Homo sapiens High affinity nerve growth factor receptor (NTRK1)

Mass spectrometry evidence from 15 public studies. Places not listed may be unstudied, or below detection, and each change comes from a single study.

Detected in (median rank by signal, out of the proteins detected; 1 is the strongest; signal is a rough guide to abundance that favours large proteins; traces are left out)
• KM12 cells | no. 1900 of 6700 (1 study)
• KM12C cells | no. 2900 of 6800 (1 study)
• KM12L4a cells | no. 3200 of 5600 (1 study)
• NB1 cells | no. 3900 of 8300 (2 studies, 2600 to 5200)
• Merkel cell carcinoma xenograft tumor (Homo sapiens with Mus musculus) | no. 4500 of 11000 (1 study)
• low-grade serous ovarian carcinoma cell lines | no. 3300 of 5500 (1 study)
• KM12SM cells | no. 3700 of 6700 (1 study)
• LM2 cells | no. 4400 of 7400 (1 study)

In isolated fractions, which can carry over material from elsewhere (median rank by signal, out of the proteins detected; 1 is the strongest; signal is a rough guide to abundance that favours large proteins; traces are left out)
• REH cells, cell surface | no. 420 of 2300 (1 study)

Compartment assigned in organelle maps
• plasma membrane | iNeurons

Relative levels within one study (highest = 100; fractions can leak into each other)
• REH cells cell surface 100, RS4;11 cells cell surface 7, SUP-B15 cells cell surface 3

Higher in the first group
• H9 human embryonic stem cells differentiating into induced neurons by NGN2 induction; day 1 vs day 0 of neuronal differentiation: 27x (n=2)
• H9 human embryonic stem cells differentiating into induced neurons by NGN2 induction; day 2 vs day 0 of neuronal differentiation: 82x (n=2)
• H9 human embryonic stem cells differentiating into induced neurons by NGN2 induction; day 4 vs day 0 of neuronal differentiation: 41x (n=2)
• H9 human embryonic stem cells differentiating into induced neurons by NGN2 induction; day 6 vs day 0 of neuronal differentiation: 53x (n=2); this study has 3 more such comparisons
• human iPSC-derived cells carrying doxycycline-inducible NGN2, cultured feeder-free; day 7 of neuronal induction vs undifferentiated iPSCs: quantified only in Day 7 neurons (n=3)
• human iPSC-derived cells carrying doxycycline-inducible NGN2, cultured feeder-free; day 14 of neuronal induction vs undifferentiated iPSCs: quantified only in Day 14 neurons (n=3)
• human KOLF2.1J iPSCs differentiated into neurons in culture; day 3 of neuronal differentiation vs undifferentiated iPSCs: quantified only in day 3 (n=5)
• human KOLF2.1J iPSCs differentiated into neurons in culture; day 7 of neuronal differentiation vs undifferentiated iPSCs: quantified only in day 7 (n=5)
• human KOLF2.1J iPSCs differentiated into neurons in culture; day 10 of neuronal differentiation vs undifferentiated iPSCs: quantified only in day 10 (n=5)
• human KOLF2.1J iPSCs differentiated into neurons in culture; day 14 of neuronal differentiation vs undifferentiated iPSCs: quantified only in day 14 (n=5)
• human NGN3-inducible iPSC-derived neurons (NGN3m line) differentiated in culture; day 5 vs day 0 of doxycycline-induced NGN3 differentiation: quantified only in Day 5 (n=3)
• human NGN3-inducible iPSC-derived neurons (NGN3m line) differentiated in culture; day 5 vs day 3 of doxycycline-induced NGN3 differentiation: quantified only in Day 5 (n=3)
• lysosomes isolated by Lyso-IP from human K562 CRISPRi cells (total lysosomal extract); MYLIP knockdown vs non-targeting control: 1.3x (n=3)
• human NB1 neuroblastoma cells; ALKAL2 (24 h) vs untreated: 1.5x (n=2)

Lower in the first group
• human KM-12 colorectal cancer cells; 100 nM CG-428 (2 h) vs DMSO: 2x (n=3)
• human KM-12 colorectal cancer cells; 100 nM JWJ-378 (2 h) vs DMSO: 3x (n=3)
• human KM-12 colorectal cancer cells; 100 nM CG-428 (6 h) vs DMSO: 3.6x (n=3)
• human KM-12 colorectal cancer cells; 100 nM JWJ-378 (6 h) vs DMSO: 4.4x (n=3)
• human NB1 neuroblastoma cells; ALKAL2 with lorlatinib vs ALKAL2 alone, 24 h: 1.6x (n=2)

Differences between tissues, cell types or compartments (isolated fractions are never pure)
• Homo sapiens cell surface; RS4;11 B-ALL cells vs EBV B lymphoblastoid cells: quantified only in RS4;11 (n=3)